**Small molecules in fasting plasma of normal-weight women (negative-mode LC-MS)**

Fasting blood plasma was collected from healthy, normal-weight women with regular cycles in the early follicular phase, before they began a month-long high-fat diet. Polar metabolites and free fatty acids were extracted with cold organic solvent and measured by reversed-phase LC-MS in negative ion mode.

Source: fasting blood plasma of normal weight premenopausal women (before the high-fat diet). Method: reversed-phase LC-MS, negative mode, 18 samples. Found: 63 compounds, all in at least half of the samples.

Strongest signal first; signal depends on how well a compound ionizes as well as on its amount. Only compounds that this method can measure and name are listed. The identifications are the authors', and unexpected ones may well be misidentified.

| metabolite | detected in |
| --- | --- |
| FA 18:1 | 18/18 |
| Linoleic acid | 18/18 |
| Lactic acid | 18/18 |
| Uric acid | 18/18 |
| Glucose | 18/18 |
| Stearic acid | 18/18 |
| FA 16:1 | 18/18 |
| Phosphate | 18/18 |
| Myristic acid | 18/18 |
| Citric acid | 18/18 |
| Pelargonic acid | 18/18 |
| Capric acid | 18/18 |
| FA 18:3 | 18/18 |
| Lauric acid | 18/18 |
| Taurine | 18/18 |
| FA 20:4 | 18/18 |
| Pyruvic acid | 18/18 |
| Docosahexaenoic acid | 18/18 |
| FA 14:1 | 18/18 |
| Rhamnose | 18/18 |
| Dihomo-gamma-linolenic acid | 18/18 |
| Hypoxanthine | 18/18 |
| Cystine | 18/18 |
| Ribose | 18/18 |
| 3-Sulfocatechol | 18/18 |
| Docosapentaenoic acid | 18/18 |
| EPA | 18/18 |
| Mannitol | 18/18 |
| Malic acid | 18/18 |
| Succinic acid | 18/18 |
| 2-Oxoglutaric acid | 18/18 |
| Quinolinic acid | 18/18 |
| 3D-(3,5/4)-Trihydroxycyclohexane-1,2-dione | 18/18 |
| Ascorbic acid | 18/18 |
| Uracil | 17/18 |
| 2-Hydroxyglutaric acid or Citramalic acid | 18/18 |
| Xanthine | 18/18 |
| Pyrophosphate | 18/18 |
| Oxaloacetic acid | 18/18 |
| Serotonin | 18/18 |
| Arabitol | 18/18 |
| 6-Phosphogluconolactone | 18/18 |
| 2-Oxoglutaramic acid | 18/18 |
| Adenylosuccinic acid | 18/18 |
| Phosphoethanolamine | 18/18 |
| Fumaric acid | 18/18 |
| Indole | 18/18 |
| Allantoin | 18/18 |
| Cysteinesulfinic acid | 18/18 |
| Pantothenic acid | 18/18 |
| Glyceraldehyde 3-phosphate or Dihydroxyacetone phosphate | 18/18 |
| Maltose | 18/18 |
| N-Acetylneuraminic acid | 18/18 |
| ADP | 17/18 |
| Methionine sulfoxide | 18/18 |
| 4-Pyridoxic acid | 18/18 |
| Pyridoxamine 5'-phosphate | 18/18 |
| Inosine | 18/18 |
| 1,3-Bisphosphoglyceric acid | 18/18 |
| Thiocysteine | 18/18 |
| AMP | 18/18 |
| Hypotaurine | 18/18 |
| 5-Hydroxyindoleacetic acid | 18/18 |

Free long-chain fatty acids lead the list, with oleic-type FA 18:1 and linoleic acid highest, followed by lactate, urate and glucose, as expected for fasting plasma. Polyunsaturated fatty acids such as arachidonic acid and docosahexaenoic acid are also readily detected.